# Drosophila melanogaster Neurochondrin homolog (Neurochondrin)

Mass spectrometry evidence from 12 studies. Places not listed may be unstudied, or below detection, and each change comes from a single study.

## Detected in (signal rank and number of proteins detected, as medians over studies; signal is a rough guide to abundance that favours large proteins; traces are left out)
* larva | no. 520 of 5100 (2 studies, 460 to 580)
* prepupa | no. 750 of 6900 (1 study)
* flight muscle | no. 610 of 2200 (1 study)
* midgut | no. 600 of 1900 (2 studies, 520 to 680)
* female reproductive tract | no. 780 of 1700 (1 study)
* whole body | no. 1200 of 3100 (3 studies, 1100 to 1300)
* head | no. 1700 of 5300 (3 studies, 570 to 2000)
* testis | no. 1900 of 5700 (1 study)